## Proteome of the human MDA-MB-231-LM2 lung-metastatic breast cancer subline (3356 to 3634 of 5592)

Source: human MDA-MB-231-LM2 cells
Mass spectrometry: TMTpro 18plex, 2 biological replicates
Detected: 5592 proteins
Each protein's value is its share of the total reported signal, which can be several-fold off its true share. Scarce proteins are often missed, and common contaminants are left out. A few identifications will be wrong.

rank	symbol	accession	protein name	abundance (ppm)
3356	WDR48	Q8TAF3	WD repeat-containing protein 48	71
3357	RPS6KB1	P23443	Ribosomal protein S6 kinase beta-1	71
3358	SNX12	Q9UMY4	Sorting nexin-12	71
3359	STX8	Q9UNK0	Syntaxin-8	71
3360	DHCR24	Q15392	Delta(24)-sterol reductase	71
3361	DHRS1	Q96LJ7	Dehydrogenase/reductase SDR family member 1	71
3362	PACSIN2	Q9UNF0	Protein kinase C and casein kinase substrate in neurons protein 2	71
3363	LRRC1	Q9BTT6	Leucine-rich repeat-containing protein 1	71
3364	TTC5	Q8N0Z6	Tetratricopeptide repeat protein 5	71
3365	MKNK1	Q9BUB5	MAP kinase-interacting serine/threonine-protein kinase 1	71
3366	FOXP1	Q9H334	Forkhead box protein P1	71
3367	RPS28	P62857	Small ribosomal subunit protein eS28	71
3368	TMEM126A	Q9H061	Transmembrane protein 126A	71
3369	PLEKHF2	Q9H8W4	Pleckstrin homology domain-containing family F member 2	71
3370	ATP5MF	P56134	ATP synthase F(0) complex subunit f, mitochondrial	71
3371	ARMC8	Q8IUR7	Armadillo repeat-containing protein 8	71
3372	COASY	Q13057	Bifunctional coenzyme A synthase	70
3373	MISP	Q8IVT2	Mitotic interactor and substrate of PLK1	70
3374	BCKDHB	P21953	2-oxoisovalerate dehydrogenase subunit beta, mitochondrial	70
3375	TJAP1	Q5JTD0	Tight junction-associated protein 1	70
3376	FXR2	P51116	RNA-binding protein FXR2	70
3377	MPHOSPH6	Q99547	M-phase phosphoprotein 6	70
3378	MTHFD2	P13995	Bifunctional methylenetetrahydrofolate dehydrogenase/cyclohydrolase, mitochondrial	70
3379	MLH1	P40692	DNA mismatch repair protein Mlh1	70
3380	TLCD4	Q96MV1	TLC domain-containing protein 4	70
3381	CRYZL1	O95825	Quinone oxidoreductase-like protein 1	70
3382	PKP4	Q99569	Plakophilin-4	70
3383	ABCB6	Q9NP58	ATP-binding cassette sub-family B member 6	70
3384	JMY	Q8N9B5	Junction-mediating and -regulatory protein	70
3385	ATP5PF	P18859	ATP synthase peripheral stalk subunit F6, mitochondrial	70
3386	MRM1	Q6IN84	rRNA methyltransferase 1, mitochondrial	70
3387	PLCG1	P19174	1-phosphatidylinositol 4,5-bisphosphate phosphodiesterase gamma-1	70
3388	ALAS1	P13196	5-aminolevulinate synthase, non-specific, mitochondrial	70
3389	TMEM30A	Q9NV96	Cell cycle control protein 50A	70
3390	TACO1	Q9BSH4	Translational activator of cytochrome c oxidase 1	70
3391	COMMD4	Q9H0A8	COMM domain-containing protein 4	70
3392	CARS2	Q9HA77	Probable cysteine--tRNA ligase, mitochondrial	70
3393	AP4E1	Q9UPM8	AP-4 complex subunit epsilon-1	70
3394	ASAP2	O43150	Arf-GAP with SH3 domain, ANK repeat and PH domain-containing protein 2	70
3395	NIPSNAP3A	Q9UFN0	Protein NipSnap homolog 3A	70
3396	ALAD	P13716	Delta-aminolevulinic acid dehydratase	70
3397	FER	P16591	Tyrosine-protein kinase Fer	69
3398	CLINT1	Q14677	Clathrin interactor 1	69
3399	NFU1	Q9UMS0	NFU1 iron-sulfur cluster scaffold homolog, mitochondrial	69
3400	CNOT10	Q9H9A5	CCR4-NOT transcription complex subunit 10	69
3401	WDR26	Q9H7D7	WD repeat-containing protein 26	69
3402	EXOC5	O00471	Exocyst complex component 5	69
3403	RPS26	P62854	Small ribosomal subunit protein eS26	69
3404	S100A10	P60903	Protein S100-A10	69
3405	NIPSNAP1	Q9BPW8	Protein NipSnap homolog 1	69
3406	CRTAP	O75718	Cartilage-associated protein	69
3407	UBAC2	Q8NBM4	Ubiquitin-associated domain-containing protein 2	69
3408	PEX11B	O96011	Peroxisomal membrane protein 11B	69
3409	NUDCD3	Q8IVD9	NudC domain-containing protein 3	69
3410	MIOS	Q9NXC5	GATOR2 complex protein MIOS	69
3411	RIOK1	Q9BRS2	Serine/threonine-protein kinase RIO1	69
3412	CEP350	Q5VT06	Centrosome-associated protein 350	69
3413	LZTFL1	Q9NQ48	Leucine zipper transcription factor-like protein 1	69
3414	MPST	P25325	3-mercaptopyruvate sulfurtransferase	69
3415	ERGIC3	Q9Y282	Endoplasmic reticulum-Golgi intermediate compartment protein 3	69
3416	RNASET2	O00584	Ribonuclease T2	69
3417	MROH1	Q8NDA8	Maestro heat-like repeat-containing protein family member 1	69
3418	DAZAP1	Q96EP5	DAZ-associated protein 1	69
3419	DDX59	Q5T1V6	Probable ATP-dependent RNA helicase DDX59	69
3420	CMTR1	Q8N1G2	Cap-specific mRNA (nucleoside-2'-O-)-methyltransferase 1	69
3421	TMEM109	Q9BVC6	Voltage-gated monoatomic cation channel TMEM109	69
3422	WDR7	Q9Y4E6	WD repeat-containing protein 7	69
3423	RHOA	P61586	Transforming protein RhoA	69
3424	TPP1	O14773	Tripeptidyl-peptidase 1	69
3425	RABL3	Q5HYI8	Rab-like protein 3	68
3426	CSTF1	Q05048	Cleavage stimulation factor subunit 1	68
3427	TBP	P20226	TATA-box-binding protein	68
3428	BOLA2	Q9H3K6	BolA-like protein 2	68
3429	MRPS25	P82663	Small ribosomal subunit protein mS25	68
3430	GSK3A	P49840	Glycogen synthase kinase-3 alpha	68
3431	LPCAT2	Q7L5N7	Lysophosphatidylcholine acyltransferase 2	68
3432	LSM12	Q3MHD2	Protein LSM12	68
3433	TAF15	Q92804	TATA-binding protein-associated factor 2N	68
3434	SENP7	Q9BQF6	Sentrin-specific protease 7	68
3435	KIF22	Q14807	Kinesin-like protein KIF22	68
3436	COMMD2	Q86X83	COMM domain-containing protein 2	68
3437	ATP8B1	O43520	Phospholipid-transporting ATPase IC	68
3438	NENF	Q9UMX5	Neudesin	68
3439	SERPINB8	P50452	Serpin B8	68
3440	USP53	Q70EK8	Ubiquitin carboxyl-terminal hydrolase 53	68
3441	PAXX	Q9BUH6	Protein PAXX	68
3442	PRRC1	Q96M27	Protein PRRC1	68
3443	CNPY3	Q9BT09	Protein canopy homolog 3	68
3444	KIF14	Q15058	Kinesin-like protein KIF14	68
3445	AGFG1	P52594	Arf-GAP domain and FG repeat-containing protein 1	68
3446	RNF14	Q9UBS8	E3 ubiquitin-protein ligase RNF14	68
3447	C1orf122	Q6ZSJ8	Uncharacterized protein C1orf122	68
3448	KIF18A	Q8NI77	Kinesin-like protein KIF18A	68
3449	CHKA	P35790	Choline kinase alpha	68
3450	SYPL1	Q16563	Synaptophysin-like protein 1	68
3451	CRELD1	Q96HD1	Protein disulfide isomerase CRELD1	68
3452	SMYD5	Q6GMV2	Protein-lysine N-trimethyltransferase SMYD5	68
3453	MEA1	Q16626	Male-enhanced antigen 1	68
3454	ACOT13	Q9NPJ3	Acyl-coenzyme A thioesterase 13	68
3455	CBX8	Q9HC52	Chromobox protein homolog 8	68
3456	LYPLAL1	Q5VWZ2	Lysophospholipase-like protein 1	68
3457	DDR1	Q08345	Epithelial discoidin domain-containing receptor 1	68
3458	PTBP3	O95758	Polypyrimidine tract-binding protein 3	68
3459	PARG	Q86W56	Poly(ADP-ribose) glycohydrolase	67
3460	CDK16	Q00536	Cyclin-dependent kinase 16	67
3461	RANBP6	O60518	Ran-binding protein 6	67
3462	MANBA	O00462	Beta-mannosidase	67
3463	SLC12A9	Q9BXP2	Solute carrier family 12 member 9	67
3464	CEP192	Q8TEP8	Centrosomal protein of 192 kDa	67
3465	ZFP91	Q96JP5	E3 ubiquitin-protein ligase ZFP91	67
3466	SETD2	Q9BYW2	Histone-lysine N-methyltransferase SETD2	67
3467	MYO5C	Q9NQX4	Unconventional myosin-Vc	67
3468	PDZD11	Q5EBL8	PDZ domain-containing protein 11	67
3469	COG8	Q96MW5	Conserved oligomeric Golgi complex subunit 8	67
3470	RMND5A	Q9H871	E3 ubiquitin-protein transferase RMND5A	67
3471	SLC7A1	P30825	High affinity cationic amino acid transporter 1	67
3472	CKB	P12277	Creatine kinase B-type	67
3473	LRRC8E	Q6NSJ5	Volume-regulated anion channel subunit LRRC8E	67
3474	MTX2	O75431	Metaxin-2	67
3475	ARL6IP5	O75915	PRA1 family protein 3	67
3476	ZC3H18	Q86VM9	Zinc finger CCCH domain-containing protein 18	67
3477	COPS7B	Q9H9Q2	COP9 signalosome complex subunit 7b	67
3478	UPF3B	Q9BZI7	Regulator of nonsense transcripts 3B	67
3479	CEP44	Q9C0F1	Centrosomal protein of 44 kDa	67
3480	PRTFDC1	Q9NRG1	Phosphoribosyltransferase domain-containing protein 1	67
3481	TAF2	Q6P1X5	Transcription initiation factor TFIID subunit 2	67
3482	BAG4	O95429	BAG family molecular chaperone regulator 4	67
3483	TOR1AIP2	Q8NFQ8	Torsin-1A-interacting protein 2	67
3484	SCPEP1	Q9HB40	Retinoid-inducible serine carboxypeptidase	67
3485	SPRY4	Q9C004	Protein sprouty homolog 4	67
3486	C11orf98	E9PRG8	Uncharacterized protein C11orf98	67
3487	ENOPH1	Q9UHY7	Enolase-phosphatase E1	67
3488	ATG16L1	Q676U5	Autophagy-related protein 16-1	67
3489	PTBP2	Q9UKA9	Polypyrimidine tract-binding protein 2	67
3490	URM1	Q9BTM9	Ubiquitin-related modifier 1	67
3491	STAM2	O75886	Signal transducing adapter molecule 2	67
3492	TMEM209	Q96SK2	Transmembrane protein 209	67
3493	RAB11B	Q15907	Ras-related protein Rab-11B	67
3494	RBM26	Q5T8P6	RNA-binding protein 26	66
3495	HNRNPH2	P55795	Heterogeneous nuclear ribonucleoprotein H2	66
3496	SF3B5	Q9BWJ5	Splicing factor 3B subunit 5	66
3497	GGCX	P38435	Vitamin K-dependent gamma-carboxylase	66
3498	APP	P05067	Amyloid-beta precursor protein	66
3499	PSPH	P78330	Phosphoserine phosphatase	66
3500	ZC3H7B	Q9UGR2	Zinc finger CCCH domain-containing protein 7B	66
3501	GRB7	Q14451	Growth factor receptor-bound protein 7	66
3502	LIMCH1	Q9UPQ0	LIM and calponin homology domains-containing protein 1	66
3503	TRADD	Q15628	Tumor necrosis factor receptor type 1-associated DEATH domain protein	66
3504	NLRX1	Q86UT6	NLR family member X1	66
3505	WDR76	Q9H967	WD repeat-containing protein 76	66
3506	ORC2	Q13416	Origin recognition complex subunit 2	66
3507	NDUFS7	O75251	NADH dehydrogenase [ubiquinone] iron-sulfur protein 7, mitochondrial	66
3508	ZNF574	Q6ZN55	Zinc finger protein 574	66
3509	YBX1	P67809	Y-box-binding protein 1	66
3510	PSMG3	Q9BT73	Proteasome assembly chaperone 3	66
3511	CAMSAP3	Q9P1Y5	Calmodulin-regulated spectrin-associated protein 3	66
3512	DUS2	Q9NX74	tRNA-dihydrouridine(20) synthase [NAD(P)+]-like	66
3513	ACTBL2	Q562R1	Beta-actin-like protein 2	66
3514	BAG1	Q99933	BAG family molecular chaperone regulator 1	66
3515	OCIAD1	Q9NX40	OCIA domain-containing protein 1	66
3516	STARD13	Q9Y3M8	StAR-related lipid transfer protein 13	66
3517	HAUS5	O94927	HAUS augmin-like complex subunit 5	66
3518	MASTL	Q96GX5	Serine/threonine-protein kinase greatwall	66
3519	TRIP6	Q15654	Thyroid receptor-interacting protein 6	66
3520	NOP53	Q9NZM5	Ribosome biogenesis protein NOP53	66
3521	CD82	P27701	CD82 antigen	66
3522	TSR2	Q969E8	Pre-rRNA-processing protein TSR2 homolog	66
3523	COX7A2L	O14548	Cytochrome c oxidase subunit 7A2-like, mitochondrial	66
3524	KMT2A	Q03164	Histone-lysine N-methyltransferase 2A	66
3525	ZNF827	Q17R98	Zinc finger protein 827	66
3526	ENAH	Q8N8S7	Protein enabled homolog	66
3527	COG5	Q9UP83	Conserved oligomeric Golgi complex subunit 5	66
3528	PEX16	Q9Y5Y5	Peroxisomal membrane protein PEX16	66
3529	ABR	Q12979	Active breakpoint cluster region-related protein	66
3530	PEF1	Q9UBV8	Peflin	66
3531	ZNF217	O75362	Zinc finger protein 217	66
3532	PPIG	Q13427	Peptidyl-prolyl cis-trans isomerase G	66
3533	PHRF1	Q9P1Y6	PHD and RING finger domain-containing protein 1	65
3534	AIFM2	Q9BRQ8	Ferroptosis suppressor protein 1	65
3535	QTRT2	Q9H974	Queuine tRNA-ribosyltransferase accessory subunit 2	65
3536	ASCC2	Q9H1I8	Activating signal cointegrator 1 complex subunit 2	65
3537	OTUD4	Q01804	OTU domain-containing protein 4	65
3538	MTIF3	Q9H2K0	Translation initiation factor IF-3, mitochondrial	65
3539	SHCBP1	Q8NEM2	SHC SH2 domain-binding protein 1	65
3540	TLK1	Q9UKI8	Serine/threonine-protein kinase tousled-like 1	65
3541	SSR4	P51571	Translocon-associated protein subunit delta	65
3542	WDR41	Q9HAD4	WD repeat-containing protein 41	65
3543	POP4	O95707	Ribonuclease P protein subunit p29	65
3544	PMF1	Q6P1K2	Polyamine-modulated factor 1	65
3545	MYL9	P24844	Myosin regulatory light polypeptide 9	65
3546	CKS1B	P61024	Cyclin-dependent kinases regulatory subunit 1	65
3547	GHDC	Q8N2G8	GH3 domain-containing protein	65
3548	TAB1	Q15750	TGF-beta-activated kinase 1 and MAP3K7-binding protein 1	65
3549	NRM	Q8IXM6	Nurim	65
3550	IFIH1	Q9BYX4	Interferon-induced helicase C domain-containing protein 1	65
3551	CPEB4	Q17RY0	Cytoplasmic polyadenylation element-binding protein 4	65
3552	RBM23	Q86U06	Probable RNA-binding protein 23	65
3553	TCEAL5	Q5H9L2	Transcription elongation factor A protein-like 5	65
3554	DPH5	Q9H2P9	Diphthine methyl ester synthase	65
3555	RPA3	P35244	Replication protein A 14 kDa subunit	65
3556	GIGYF2	Q6Y7W6	GRB10-interacting GYF protein 2	64
3557	RRP36	Q96EU6	Ribosomal RNA processing protein 36 homolog	64
3558	PIKFYVE	Q9Y2I7	1-phosphatidylinositol 3-phosphate 5-kinase	64
3559	PSME3IP1	Q9GZU8	PSME3-interacting protein	64
3560	KDSR	Q06136	3-ketodihydrosphingosine reductase	64
3561	PAXBP1	Q9Y5B6	PAX3- and PAX7-binding protein 1	64
3562	POGLUT1	Q8NBL1	Protein O-glucosyltransferase 1	64
3563	PLCB4	Q15147	1-phosphatidylinositol 4,5-bisphosphate phosphodiesterase beta-4	64
3564	SNX17	Q15036	Sorting nexin-17	64
3565	USP13	Q92995	Ubiquitin carboxyl-terminal hydrolase 13	64
3566	PPM1B	O75688	Protein phosphatase 1B	64
3567	EEF2K	O00418	Eukaryotic elongation factor 2 kinase	64
3568	DSCC1	Q9BVC3	Sister chromatid cohesion protein DCC1	64
3569	TERF2	Q15554	Telomeric repeat-binding factor 2	64
3570	NUF2	Q9BZD4	Kinetochore protein Nuf2	64
3571	MYD88	Q99836	Myeloid differentiation primary response protein MyD88	64
3572	KIF3B	O15066	Kinesin-like protein KIF3B	64
3573	ZYG11B	Q9C0D3	Protein zyg-11 homolog B	64
3574	TFAP2A	P05549	Transcription factor AP-2-alpha	64
3575	NFS1	Q9Y697	Cysteine desulfurase	64
3576	RCC1L	Q96I51	RCC1-like G exchanging factor-like protein	64
3577	FBXO38	Q6PIJ6	F-box only protein 38	64
3578	PTAR1	Q7Z6K3	Protein prenyltransferase alpha subunit repeat-containing protein 1	64
3579	EMC7	Q9NPA0	Endoplasmic reticulum membrane protein complex subunit 7	64
3580	CDCA5	Q96FF9	Sororin	64
3581	TBC1D24	Q9ULP9	TBC1 domain family member 24	64
3582	GLA	P06280	Alpha-galactosidase A	64
3583	LPXN	O60711	Leupaxin	64
3584	BAK1	Q16611	Bcl-2 homologous antagonist/killer	64
3585	NANP	Q8TBE9	N-acylneuraminate-9-phosphatase	64
3586	CHMP1B	Q7LBR1	Charged multivesicular body protein 1b	64
3587	RGL2	O15211	Ral guanine nucleotide dissociation stimulator-like 2	64
3588	LSM6	P62312	U6 snRNA-associated Sm-like protein LSm6	63
3589	BCAP29	Q9UHQ4	B-cell receptor-associated protein 29	63
3590	C11orf54	Q9H0W9	Ester hydrolase C11orf54	63
3591	CTH	P32929	Cystathionine gamma-lyase	63
3592	SNX14	Q9Y5W7	Sorting nexin-14	63
3593	FAM20B	O75063	Glycosaminoglycan xylosylkinase	63
3594	ANXA8	P13928	Annexin A8	63
3595	STK24	Q9Y6E0	Serine/threonine-protein kinase 24	63
3596	DDX19B	Q9UMR2	ATP-dependent RNA helicase DDX19B	63
3597	CDCA8	Q53HL2	Borealin	63
3598	NDUFA5	Q16718	NADH dehydrogenase [ubiquinone] 1 alpha subcomplex subunit 5	63
3599	PM20D2	Q8IYS1	Xaa-Arg dipeptidase	63
3600	WDFY1	Q8IWB7	WD repeat and FYVE domain-containing protein 1	63
3601	PLA2G15	Q8NCC3	Lysosomal phospholipase A and acyltransferase	63
3602	THRAP3	Q9Y2W1	Thyroid hormone receptor-associated protein 3	63
3603	FADD	Q13158	FAS-associated death domain protein	63
3604	MRPL23	Q16540	Large ribosomal subunit protein uL23m	63
3605	LRP10	Q7Z4F1	Low-density lipoprotein receptor-related protein 10	63
3606	PPIL3	Q9H2H8	Peptidyl-prolyl cis-trans isomerase-like 3	63
3607	CERS2	Q96G23	Ceramide synthase 2	63
3608	NSD1	Q96L73	Histone-lysine N-methyltransferase, H3 lysine-36 specific	63
3609	STX12	Q86Y82	Syntaxin-12	63
3610	H3C15	Q71DI3	Histone H3.2	63
3611	DNAJC10	Q8IXB1	DnaJ homolog subfamily C member 10	63
3612	SEC61B	P60468	Protein transport protein Sec61 subunit beta	63
3613	ADNP2	Q6IQ32	Activity-dependent neuroprotector homeobox protein 2	63
3614	PIGG	Q5H8A4	GPI ethanolamine phosphate transferase 2, catalytic subunit	63
3615	APBB2	Q92870	Amyloid beta precursor protein binding family B member 2	63
3616	TAOK1	Q7L7X3	Serine/threonine-protein kinase TAO1	63
3617	LMAN1	P49257	Protein ERGIC-53	63
3618	HINT2	Q9BX68	Adenosine 5'-monophosphoramidase HINT2	63
3619	GRK2	P25098	Beta-adrenergic receptor kinase 1	63
3620	NCOA7	Q8NI08	Nuclear receptor coactivator 7	63
3621	MAPKAPK3	Q16644	MAP kinase-activated protein kinase 3	63
3622	FBXO7	Q9Y3I1	F-box only protein 7	63
3623	TCIRG1	Q13488	V-type proton ATPase 116 kDa subunit a 3	63
3624	CHTOP	Q9Y3Y2	Chromatin target of PRMT1 protein	62
3625	EI24	O14681	Etoposide-induced protein 2.4 homolog	62
3626	ACAD10	Q6JQN1	Acyl-CoA dehydrogenase family member 10	62
3627	CTBP1	Q13363	C-terminal-binding protein 1	62
3628	EXD2	Q9NVH0	Exonuclease 3'-5' domain-containing protein 2	62
3629	SLC4A7	Q9Y6M7	Sodium bicarbonate cotransporter 3	62
3630	PUS1	Q9Y606	Pseudouridylate synthase 1 homolog	62
3631	PTCD2	Q8WV60	Pentatricopeptide repeat-containing protein 2, mitochondrial	62
3632	MRS2	Q9HD23	Magnesium transporter MRS2 homolog, mitochondrial	62
3633	ARHGEF11	O15085	Rho guanine nucleotide exchange factor 11	62
3634	TCF20	Q9UGU0	Transcription factor 20	62